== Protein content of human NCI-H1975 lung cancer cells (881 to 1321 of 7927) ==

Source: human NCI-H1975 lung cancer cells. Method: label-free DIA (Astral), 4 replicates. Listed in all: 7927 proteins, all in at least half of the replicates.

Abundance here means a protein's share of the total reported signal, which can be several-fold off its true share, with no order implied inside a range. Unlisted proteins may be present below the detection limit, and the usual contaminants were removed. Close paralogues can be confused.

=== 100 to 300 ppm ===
• AASDHPPT, L-aminoadipate-semialdehyde dehydrogenase-phosphopantetheinyl transferase
• ABCB7, Iron-sulfur clusters transporter ABCB7, mitochondrial
• ABCF1, ATP-binding cassette sub-family F member 1
• ABCF2, ATP-binding cassette sub-family F member 2
• ACAT2, Acetyl-CoA acetyltransferase, cytosolic
• ACO2, Aconitate hydratase, mitochondrial
• ACTR1A, Alpha-centractin
• ADH5, Alcohol dehydrogenase class-3
• ADSS2, Adenylosuccinate synthetase isozyme 2
• AHCYL1/AHCYL2, S-adenosylhomocysteine hydrolase-like protein 1
• AIMP1, Aminoacyl tRNA synthase complex-interacting multifunctional protein 1
• ALDH1B1, Aldehyde dehydrogenase X, mitochondrial
• ALDH7A1, Alpha-aminoadipic semialdehyde dehydrogenase
• ALDOC, Fructose-bisphosphate aldolase C
• ANPEP, Aminopeptidase N
• ANXA11, Annexin A11
• ANXA4, Annexin A4
• AP1G1, AP-1 complex subunit gamma-1
• AP2A1, AP-2 complex subunit alpha-1
• APEH, Acylamino-acid-releasing enzyme
• APOL2, Apolipoprotein L2
• ARF6, ADP-ribosylation factor 6
• ARFGAP1, ADP-ribosylation factor GTPase-activating protein 1
• ARL8B/ARL8A, ADP-ribosylation factor-like protein 8B
• ARPC5L, Actin-related protein 2/3 complex subunit 5-like protein
• ASMTL, Probable bifunctional dTTP/UTP pyrophosphatase/methyltransferase protein
• ASS1, Argininosuccinate synthase
• ATOX1, Copper transport protein ATOX1
• ATP1A2, Sodium/potassium-transporting ATPase subunit alpha-2
• ATP5F1E/ATP5F1EP2, ATP synthase F(1) complex subunit epsilon, mitochondrial
• ATP5ME, ATP synthase F(0) complex subunit e, mitochondrial
• ATP5PD, ATP synthase peripheral stalk subunit d, mitochondrial
• ATP6V1A, V-type proton ATPase catalytic subunit A
• BAG2, BAG family molecular chaperone regulator 2
• BAG6, Large proline-rich protein BAG6
• BANF1, Barrier-to-autointegration factor
• BCCIP, BRCA2 and CDKN1A-interacting protein
• BCLAF1, Bcl-2-associated transcription factor 1
• BICD2, Protein bicaudal D homolog 2
• BLMH, Bleomycin hydrolase
• BLVRA, Biliverdin reductase A
• BOLA2, BolA-like protein 2
• BOP1, Ribosome biogenesis protein BOP1
• BPNT1, 3'(2'),5'-bisphosphate nucleotidase 1
• C19orf53, Leydig cell tumor 10 kDa protein homolog
• C9orf78, Splicing factor C9orf78
• CAB39, Calcium-binding protein 39
• CAD, Multifunctional protein CAD
• CALB2, Calretinin
• CAPN1, Calpain-1 catalytic subunit
• CBFB, Core-binding factor subunit beta
• CBR1, Carbonyl reductase [NADPH] 1
• CBX5, Chromobox protein homolog 5
• CCAR2, Cell cycle and apoptosis regulator protein 2
• CCDC12, Coiled-coil domain-containing protein 12
• CCDC86, Coiled-coil domain-containing protein 86
• CCS, Copper chaperone for superoxide dismutase
• CD151, CD151 antigen
• CD47, Leukocyte surface antigen CD47
• CELF1, CUGBP Elav-like family member 1
• CETN2, Centrin-2
• CFL2, Cofilin-2
• CHCHD2/CHCHD2P9, Coiled-coil-helix-coiled-coil-helix domain-containing protein 2
• CHD4, Chromodomain-helicase-DNA-binding protein 4
• CHLSN, Protein cholesin
• CHMP1A, Charged multivesicular body protein 1a
• CHMP1B, Charged multivesicular body protein 1b
• CHMP4B, Charged multivesicular body protein 4b
• CHMP5, Charged multivesicular body protein 5
• CIAPIN1, Anamorsin
• CIRBP, Cold-inducible RNA-binding protein
• CISD1, CDGSH iron-sulfur domain-containing protein 1
• CKAP5, Cytoskeleton-associated protein 5
• CNBP, CCHC-type zinc finger nucleic acid binding protein
• CNPY2, Protein canopy homolog 2
• COPS3, COP9 signalosome complex subunit 3
• COPS4, COP9 signalosome complex subunit 4
• COPS5, COP9 signalosome complex subunit 5
• COX16, Cytochrome c oxidase assembly protein COX16 homolog, mitochondrial
• COX5A, Cytochrome c oxidase subunit 5A, mitochondrial
• CPNE3, Copine-3
• CPSF6, Cleavage and polyadenylation specificity factor subunit 6
• CPSF7, Cleavage and polyadenylation specificity factor subunit 7
• CRIP1, Cysteine-rich protein 1
• CRK, Adapter molecule crk
• CRYBG1, Beta/gamma crystallin domain-containing protein 1
• CSNK2A2, Casein kinase II subunit alpha'
• CT45A10/CT45A8/CT45A9/…, Cancer/testis antigen family 45 member A10
• CTBP2, C-terminal-binding protein 2
• CTNNA1, Catenin alpha-1
• CTNND1, Catenin delta-1
• CTPS1, CTP synthase 1
• CTSA, Lysosomal protective protein
• CTSB, Cathepsin B
• CYC1, Cytochrome c1, heme protein, mitochondrial
• DAD1, Dolichyl-diphosphooligosaccharide--protein glycosyltransferase subunit DAD1
• DAZAP1, DAZ-associated protein 1
• DBN1, Drebrin
• DCTN1, Dynactin subunit 1
• DCTN2, Dynactin subunit 2
• DDX18, ATP-dependent RNA helicase DDX18
• DDX19A/DDX19B, ATP-dependent RNA helicase DDX19A
• DDX46, Probable ATP-dependent RNA helicase DDX46
• DDX6, Probable ATP-dependent RNA helicase DDX6
• DECR1, 2,4-dienoyl-CoA reductase [(3E)-enoyl-CoA-producing], mitochondrial
• DENR, Density-regulated protein
• DFFA, DNA fragmentation factor subunit alpha
• DHCR24, Delta(24)-sterol reductase
• DHCR7, 7-dehydrocholesterol reductase
• DIAPH1, Protein diaphanous homolog 1
• DKC1, H/ACA ribonucleoprotein complex subunit DKC1
• DLAT, Dihydrolipoyllysine-residue acetyltransferase component of pyruvate dehydrogenase complex, mitochondrial
• DNAJB1, DnaJ homolog subfamily B member 1
• DNAJC11, DnaJ homolog subfamily C member 11
• DNAJC9, DnaJ homolog subfamily C member 9
• DNMT1, DNA (cytosine-5)-methyltransferase 1
• DNPEP, Aspartyl aminopeptidase
• DOCK10, Dedicator of cytokinesis protein 10
• DPP9, Dipeptidyl peptidase 9
• DSP, Desmoplakin
• DTYMK, Thymidylate kinase
• DYNC1LI1, Cytoplasmic dynein 1 light intermediate chain 1
• ECI1, Enoyl-CoA delta isomerase 1, mitochondrial
• EDC4, Enhancer of mRNA-decapping protein 4
• EEF1E1, Eukaryotic translation elongation factor 1 epsilon-1
• EFHD2, EF-hand domain-containing protein D2
• EHD1, EH domain-containing protein 1
• EIF1AX, Eukaryotic translation initiation factor 1A, X-chromosomal
• EIF2A, Eukaryotic translation initiation factor 2A
• EIF3A, Eukaryotic translation initiation factor 3 subunit A
• EIF3J, Eukaryotic translation initiation factor 3 subunit J
• EIF3K, Eukaryotic translation initiation factor 3 subunit K
• EIF4E, Eukaryotic translation initiation factor 4E
• EIF4G2, Eukaryotic translation initiation factor 4 gamma 2
• EIF5, Eukaryotic translation initiation factor 5
• EIF5B, Eukaryotic translation initiation factor 5B
• ELOVL5, Very long chain fatty acid elongase 5
• EMC6, ER membrane protein complex subunit 6
• ENO3, Beta-enolase
• ENOPH1, Enolase-phosphatase E1
• EPHX1, Epoxide hydrolase 1
• EPS8, Epidermal growth factor receptor kinase substrate 8
• ERLIN2, Erlin-2
• ERP29, Endoplasmic reticulum resident protein 29
• ERP44, Endoplasmic reticulum resident protein 44
• ESYT1, Extended synaptotagmin-1
• EWSR1, RNA-binding protein EWS
• FAM3C, Protein FAM3C
• FBXO2, F-box only protein 2
• FERMT2, Fermitin family homolog 2
• FKBP15, FK506-binding protein 15
• FKBP5, Peptidyl-prolyl cis-trans isomerase FKBP5
• FLII, Protein flightless-1 homolog
• GABARAP, Gamma-aminobutyric acid receptor-associated protein
• GABARAPL2, Gamma-aminobutyric acid receptor-associated protein-like 2
• GAPVD1, GTPase-activating protein and VPS9 domain-containing protein 1
• GBE1, 1,4-alpha-glucan-branching enzyme
• GCDH, Glutaryl-CoA dehydrogenase, mitochondrial
• GCLC, Glutamate--cysteine ligase catalytic subunit
• GCN1, Stalled ribosome sensor GCN1
• GGCT, Gamma-glutamylcyclotransferase
• GHITM, Growth hormone-inducible transmembrane protein
• GLG1, Golgi apparatus protein 1
• GNA11, Guanine nucleotide-binding protein subunit alpha-11
• GNB1, Guanine nucleotide-binding protein G(I)/G(S)/G(T) subunit beta-1
• GORASP2, Golgi reassembly-stacking protein 2
• GRHPR, Glyoxylate reductase/hydroxypyruvate reductase
• GRPEL1, GrpE protein homolog 1, mitochondrial
• GRSF1, G-rich sequence factor 1
• GSTK1, Glutathione S-transferase kappa 1
• GTF2I, General transcription factor II-I
• GTPBP4, GTP-binding protein 4
• H1-4, Histone H1.4
• H2BC1/H2BK1/H2BC26/…, Histone H2B type 1-A
• H2BC13/H2BC5/H2BC14/…, Histone H2B type 1-L
• HADH, Hydroxyacyl-coenzyme A dehydrogenase, mitochondrial
• HADHB, Trifunctional enzyme subunit beta, mitochondrial
• HCCS, Holocytochrome c-type synthase
• HDAC2, Histone deacetylase 2
• HEBP1, Heme-binding protein 1
• HIBADH, 3-hydroxyisobutyrate dehydrogenase, mitochondrial
• HK2, Hexokinase-2
• HLA-C, HLA class I histocompatibility antigen, C alpha chain
• HMGB3, High mobility group protein B3
• HMGN4, High mobility group nucleosome-binding domain-containing protein 4
• HMOX2, Heme oxygenase 2
• HNRNPH2, Heterogeneous nuclear ribonucleoprotein H2
• HPCAL1, Hippocalcin-like protein 1
• HSD17B4, Peroxisomal multifunctional enzyme type 2
• HSDL2, Hydroxysteroid dehydrogenase-like protein 2
• HSPB6, Heat shock protein beta-6
• HSPBP1, Hsp70-binding protein 1
• HTATSF1, 17S U2 SnRNP complex component HTATSF1
• HYPK, Huntingtin-interacting protein K
• IARS2, Isoleucine--tRNA ligase, mitochondrial
• IDH3A, Isocitrate dehydrogenase [NAD] subunit alpha, mitochondrial
• IFI16, Gamma-interferon-inducible protein 16
• ILK, Scaffold protein ILK
• ITGB5, Integrin beta-5
• IVD, Isovaleryl-CoA dehydrogenase, mitochondrial
• JPT1, Jupiter microtubule associated homolog 1
• KEAP1, Kelch-like ECH-associated protein 1
• KIF5B, Kinesin-1 heavy chain
• KPNA4, Importin subunit alpha-3
• KTN1, Kinectin
• LBR, Delta(14)-sterol reductase LBR
• LETM1, Mitochondrial proton/calcium exchanger protein
• LIN7C, Protein lin-7 homolog C
• LRRFIP1, Leucine-rich repeat flightless-interacting protein 1
• LSM4, U6 snRNA-associated Sm-like protein LSm4
• LSM6, U6 snRNA-associated Sm-like protein LSm6
• LSM8, U6 snRNA-associated Sm-like protein LSm8
• LTA4H, Leukotriene A-4 hydrolase
• LUC7L2, Putative RNA-binding protein Luc7-like 2
• LYAR, Cell growth-regulating nucleolar protein
• MAD2L1, Mitotic spindle assembly checkpoint protein MAD2A
• MAGOHB/MAGOH, Protein mago nashi homolog 2
• MAGT1, Dolichyl-diphosphooligosaccharide--protein glycosyltransferase subunit MAGT1
• MAP1LC3B2/MAP1LC3B, Microtubule-associated protein 1 light chain 3 beta 2
• MAP2K1, Dual specificity mitogen-activated protein kinase kinase 1
• MARS1, Methionine--tRNA ligase, cytoplasmic
• METAP1, Methionine aminopeptidase 1
• METTL1, tRNA (guanine-N(7)-)-methyltransferase
• MPST, 3-mercaptopyruvate sulfurtransferase
• MRPS22, Small ribosomal subunit protein mS22
• MRTO4, mRNA turnover protein 4 homolog
• MT2A/MT1E/MT1G/…, Metallothionein-2
• MYH14, Myosin-14
• MYO1B, Unconventional myosin-Ib
• NAA10, N-alpha-acetyltransferase 10
• NAA15, N-alpha-acetyltransferase 15, NatA auxiliary subunit
• NAA50, N-alpha-acetyltransferase 50
• NAE1, NEDD8-activating enzyme E1 regulatory subunit
• NAT10, RNA cytidine acetyltransferase
• NAXE, NAD(P)H-hydrate epimerase
• NCBP1, Nuclear cap-binding protein subunit 1
• NDRG1, Protein NDRG1
• NDUFB10, NADH dehydrogenase [ubiquinone] 1 beta subcomplex subunit 10
• NDUFS2, NADH dehydrogenase [ubiquinone] iron-sulfur protein 2, mitochondrial
• NEMF, Ribosome quality control complex subunit NEMF
• NHERF1, Na(+)/H(+) exchange regulatory cofactor NHE-RF1
• NIP7, 60S ribosome subunit biogenesis protein NIP7 homolog
• NMT1, Glycylpeptide N-tetradecanoyltransferase 1
• NOP58, Nucleolar protein 58
• NPC2, NPC intracellular cholesterol transporter 2
• NRAS/KRAS/HRAS, GTPase NRas
• NRDC, Nardilysin
• NSF, Vesicle-fusing ATPase
• NUMA1, Nuclear mitotic apparatus protein 1
• NUP107, Nuclear pore complex protein Nup107
• NUP155, Nuclear pore complex protein Nup155
• OPA1, Dynamin-like GTPase OPA1, mitochondrial
• OSBP, Oxysterol-binding protein 1
• OXA1L, Mitochondrial inner membrane protein OXA1L
• OXCT1, Succinyl-CoA:3-ketoacid coenzyme A transferase 1, mitochondrial
• OXSR1, Serine/threonine-protein kinase OSR1
• P3H1, Prolyl 3-hydroxylase 1
• P4HA1, Prolyl 4-hydroxylase subunit alpha-1
• PACSIN2, Protein kinase C and casein kinase substrate in neurons protein 2
• PAFAH1B3, Platelet-activating factor acetylhydrolase IB subunit alpha1
• PAIP1, Polyadenylate-binding protein-interacting protein 1
• PALLD, Palladin
• PALM2AKAP2, PALM2-AKAP2 fusion protein
• PALS1, Protein PALS1
• PAWR, PRKC apoptosis WT1 regulator protein
• PBDC1, Protein PBDC1
• PBK, Lymphokine-activated killer T-cell-originated protein kinase
• PCNP, PEST proteolytic signal-containing nuclear protein
• PDCD11, Protein RRP5 homolog
• PDCD5, Programmed cell death protein 5
• PEA15, Astrocytic phosphoprotein PEA-15
• PFKL, ATP-dependent 6-phosphofructokinase, liver type
• PFN3, Profilin-3
• PGAM5, Serine/threonine-protein phosphatase PGAM5, mitochondrial
• PGLS, 6-phosphogluconolactonase
• PGM2, Phosphopentomutase
• PGM3, Phosphoacetylglucosamine mutase
• PGRMC1, Membrane-associated progesterone receptor component 1
• PGRMC2, Membrane-associated progesterone receptor component 2
• PHF5A, PHD finger-like domain-containing protein 5A
• PHF6, PHD finger protein 6
• PHGDH, D-3-phosphoglycerate dehydrogenase
• PITPNM1, Membrane-associated phosphatidylinositol transfer protein 1
• PLOD1, Procollagen-lysine,2-oxoglutarate 5-dioxygenase 1
• PLOD2, Procollagen-lysine,2-oxoglutarate 5-dioxygenase 2
• PMPCA, Mitochondrial-processing peptidase subunit alpha
• PMPCB, Mitochondrial-processing peptidase subunit beta
• PMVK, Phosphomevalonate kinase
• PNN, Pinin
• POLDIP2, Polymerase delta-interacting protein 2
• POR, NADPH--cytochrome P450 reductase
• PPA2, Inorganic pyrophosphatase 2, mitochondrial
• PPIF, Peptidyl-prolyl cis-trans isomerase F, mitochondrial
• PPP1R18, Phostensin
• PPP2R2A, Serine/threonine-protein phosphatase 2A 55 kDa regulatory subunit B alpha isoform
• PPP3CA, Protein phosphatase 3 catalytic subunit alpha
• PPP5C, Serine/threonine-protein phosphatase 5
• PPP6C, Serine/threonine-protein phosphatase 6 catalytic subunit
• PRKAR2A, cAMP-dependent protein kinase type II-alpha regulatory subunit
• PRMT5, Protein arginine N-methyltransferase 5
• PRPF3, U4/U6 small nuclear ribonucleoprotein Prp3
• PRPF40A, Pre-mRNA-processing factor 40 homolog A
• PSMB9, Proteasome subunit beta type-9
• PSMD12, 26S proteasome non-ATPase regulatory subunit 12
• PSMD4, 26S proteasome non-ATPase regulatory subunit 4
• PSMD5, 26S proteasome non-ATPase regulatory subunit 5
• PSPC1, Paraspeckle component 1
• PTGES2, Prostaglandin E synthase 2
• PTPN1, Tyrosine-protein phosphatase non-receptor type 1
• PUF60, Poly(U)-binding-splicing factor PUF60
• PXN, Paxillin
• RAB13, Ras-related protein Rab-13
• RAB1B/RAB1C, Ras-related protein Rab-1B
• RAB21, Ras-related protein Rab-21
• RAB32, Ras-related protein Rab-32
• RAB33B, Ras-related protein Rab-33B
• RAB5C, Ras-related protein Rab-5C
• RAB8A, Ras-related protein Rab-8A
• RFC2, Replication factor C subunit 2
• RHEB, GTP-binding protein Rheb
• RHOG, Rho-related GTP-binding protein RhoG
• RIPK1, Receptor-interacting serine/threonine-protein kinase 1
• RNPS1, RNA-binding protein with serine-rich domain 1
• ROMO1, Reactive oxygen species modulator 1
• RPA2, Replication protein A 32 kDa subunit
• RPF2, Ribosome production factor 2 homolog
• RPS6KA3, Ribosomal protein S6 kinase alpha-3
• RRP9, U3 small nucleolar RNA-interacting protein 2
• RTRAF, RNA transcription, translation and transport factor protein
• S100A4, Protein S100-A4
• SAAL1, Protein SAAL1
• SAE1, SUMO-activating enzyme subunit 1
• SAFB, Scaffold attachment factor B1
• SAR1B, Small COPII coat GTPase SAR1B
• SCAMP3, Secretory carrier-associated membrane protein 3
• SCRN1, Secernin-1
• SEC23A, Protein transport protein Sec23A
• SEC31A, Protein transport protein Sec31A
• SEC62, Translocation protein SEC62
• SERPINB6, Serpin B6
• SF3A1, Splicing factor 3A subunit 1
• SF3A2, Splicing factor 3A subunit 2
• SFSWAP, Splicing factor, suppressor of white-apricot homolog
• SGTA, Small glutamine-rich tetratricopeptide repeat-containing protein alpha
• SH3KBP1, SH3 domain-containing kinase-binding protein 1
• SLC16A3, Monocarboxylate transporter 4
• SLC25A1, Tricarboxylate transport protein, mitochondrial
• SLC25A11, Mitochondrial 2-oxoglutarate/malate carrier protein
• SLC25A13, Electrogenic aspartate/glutamate antiporter SLC25A13, mitochondrial
• SLC25A24, Mitochondrial adenyl nucleotide antiporter SLC25A24
• SLC25A4, ADP/ATP translocase 1
• SLC2A1, Solute carrier family 2, facilitated glucose transporter member 1
• SLC39A9, Zinc transporter ZIP9
• SMARCA5, SWI/SNF-related matrix-associated actin-dependent regulator of chromatin subfamily A member 5
• SMARCC1, SWI/SNF complex subunit SMARCC1
• SMC1A, Structural maintenance of chromosomes protein 1A
• SMC2, Structural maintenance of chromosomes protein 2
• SMC3, Structural maintenance of chromosomes protein 3
• SMU1, WD40 repeat-containing protein SMU1
• SNRNP40, U5 small nuclear ribonucleoprotein 40 kDa protein
• SNRPA1, U2 small nuclear ribonucleoprotein A'
• SNRPB/SNRPN, Small nuclear ribonucleoprotein-associated proteins B and B'
• SNRPC, U1 small nuclear ribonucleoprotein C
• SORD, Sorbitol dehydrogenase
• SPCS2, Signal peptidase complex subunit 2
• SPCS3, Signal peptidase complex subunit 3
• SRP54, Signal recognition particle subunit SRP54
• SRP72, Signal recognition particle subunit SRP72
• SRRM1, Serine/arginine repetitive matrix protein 1
• SRRT, Serrate RNA effector molecule homolog
• SRSF2, Serine/arginine-rich splicing factor 2
• SRSF9, Serine/arginine-rich splicing factor 9
• SSR1, Translocon-associated protein subunit alpha
• STOML2, Stomatin-like protein 2, mitochondrial
• STOML3, Stomatin-like protein 3
• STRBP, Spermatid perinuclear RNA-binding protein
• STRN3, Striatin-3
• SUCLG2, Succinate--CoA ligase [GDP-forming] subunit beta, mitochondrial
• SUN2, SUN domain-containing protein 2
• SWAP70, Switch-associated protein 70
• TBCA, Tubulin-specific chaperone A
• TBL2, Transducin beta-like protein 2
• TCOF1, Treacle protein
• TFAM, Transcription factor A, mitochondrial
• TFRC, Transferrin receptor protein 1
• THOP1, Thimet oligopeptidase
• TIAL1, Nucleolysin TIAR
• TICAM2/TMED7, TIR domain-containing adapter molecule 2
• TIPRL, TIP41-like protein
• TJP2, Tight junction protein 2
• TLN2, Talin-2
• TMA7, Translation machinery-associated protein 7
• TMED1, Transmembrane emp24 domain-containing protein 1
• TMEM33, Transmembrane protein 33
• TMOD3, Tropomodulin-3
• TMX3, Protein disulfide-isomerase TMX3
• TNPO1, Transportin-1
• TNPO2, Transportin-2
• TOMM20, Mitochondrial import receptor subunit TOM20 homolog
• TOMM34, Mitochondrial import receptor subunit TOM34
• TOP2A, DNA topoisomerase 2-alpha
• TOP2B, DNA topoisomerase 2-beta
• TPPP, Tubulin polymerization-promoting protein
• TRAPPC3, Trafficking protein particle complex subunit 3
• TRIM25, E3 ubiquitin/ISG15 ligase TRIM25
• TRIP10, Cdc42-interacting protein 4
• TRMT10C, tRNA methyltransferase 10 homolog C
• TSN, Translin
• TUBB4A/TUBB/TUBB4B/…, Tubulin beta-4A chain
• TUBB8/TUBB8B/TUBB4A/…, Tubulin beta-8 chain
• TWF1, Twinfilin-1
• TXNL1, Thioredoxin-like protein 1
• U2SURP, U2 snRNP-associated SURP motif-containing protein
• UACA, Uveal autoantigen with coiled-coil domains and ankyrin repeats
• UBA3, NEDD8-activating enzyme E1 catalytic subunit
• UBE2I, SUMO-conjugating enzyme UBC9
• UBE2K, Ubiquitin-conjugating enzyme E2 K
• UBE2S, Ubiquitin-conjugating enzyme E2 S
• UBXN1, UBX domain-containing protein 1
• UMPS, Uridine 5'-monophosphate synthase
• UPF1, Regulator of nonsense transcripts 1
• UPP1, Uridine phosphorylase 1
• UQCRB, Cytochrome b-c1 complex subunit 7
• UQCRFS1/UQCRFS1P1, Cytochrome b-c1 complex subunit Rieske, mitochondrial
• USP7, Ubiquitin carboxyl-terminal hydrolase 7
• USP9X, Ubiquitin carboxyl-terminal hydrolase 9X
• VAMP3/VAMP2, Vesicle-associated membrane protein 3
• VAMP8, Vesicle-associated membrane protein 8
• VDAC3, Non-selective voltage-gated ion channel VDAC3
• VPS26A, Vacuolar protein sorting-associated protein 26A
• VTA1, Vacuolar protein sorting-associated protein VTA1 homolog
• WBP11, WW domain-binding protein 11
• WDR11, WD repeat-containing protein 11
• WWC3, Protein WWC3
• XAGE1A, X antigen family member 1
• XRN2, 5'-3' exoribonuclease 2
• YBX3, Y-box-binding protein 3
• YKT6, Synaptobrevin homolog YKT6
• ZC3H15, Zinc finger CCCH domain-containing protein 15
• ZC3HAV1, Zinc finger CCCH-type antiviral protein 1
• ZNF207, BUB3-interacting and GLEBS motif-containing protein ZNF207